# Zinc finger protein 239 (ZNF239) in Homo sapiens

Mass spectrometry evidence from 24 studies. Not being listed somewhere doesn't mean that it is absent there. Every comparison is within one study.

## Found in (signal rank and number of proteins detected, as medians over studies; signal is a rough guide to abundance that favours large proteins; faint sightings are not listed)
* K562 cells	rank 3600 of 7700 (2 studies, 1900 to 5400)
* HEK293T cells	rank 4200 of 6300 (3 studies, 3900 to 4700)
* SK-N-BE(2) cells	rank 4600 of 7600 (1 study)
* SH-SY5Y cells	rank 5500 of 9400 (1 study)
* embryoid bodies	rank 5700 of 9500 (1 study)
* MCF-7 cells	rank 5100 of 7400 (1 study)
* induced pluripotent stem cells	rank 5500 of 8800 (2 studies, 5300 to 5800)
* Flp-In T-REx 293 cells	rank 5600 of 8300 (1 study)
* D283 Med cells	rank 6200 of 9600 (1 study)
* HEK293 cells	rank 7500 of 11000 (1 study)

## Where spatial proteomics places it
* nucleosol	HCC827 cells, MCF7 cells, NCI-H322 cells
* nucleus	NCI-H1975 cells, NCI-H2009 cells, HEK293 cells

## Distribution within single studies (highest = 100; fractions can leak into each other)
* LCC2 cells 100, HCC1569 cells 66, BT-549 cells 54, HCC1187 cells 47, down to SK-BR-3 cells 16
* T47D cells 100, HCC38 cells 90, CAL-51 cells 77, HCC1143 cells 62, down to HCC1419 cells 38

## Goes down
* cultured human cells (FamC set); Torin plus ATR inhibitor vs Torin alone: 1.3-fold (n=4)
* human HEK293 Flp-In T-REx cells with tetracycline-induced KRAS-APEX2 fusion; KRAS G13D vs wild-type KRAS expression: 1.7-fold (n=3)
* human Flp-In T-REx HEK293 cells inducibly expressing V5-FLAG-tagged GCase or empty vector; L444P GCase overexpression vs empty vector: 1.9-fold (n=2)
* human HEK293T cells; chronic heat stress 39 °C for 4 days vs 37 °C, wild type: 3.7-fold (n=3)
* human KOLF2.1J iPSCs differentiated into neurons in culture; day 3 of neuronal differentiation vs undifferentiated iPSCs: 2.8-fold (n=5)
* human K562 cells stably transduced with a lentiviral vector; LIN28A overexpression vs empty vector: 1.3-fold (n=3)
* human PANC-1 pancreatic cancer cells; PRLX-93936 (500 nM, 10 h) vs DMSO: 1.7-fold (n=3)
* human PANC-1 pancreatic cancer cells; RMC-7977 (168 h) vs DMSO: 2.4-fold (n=3)
* human naive pluripotent stem cells differentiated in 2D culture toward trophectoderm; 2% DMSO vs N2B27 medium without DMSO: 2.1-fold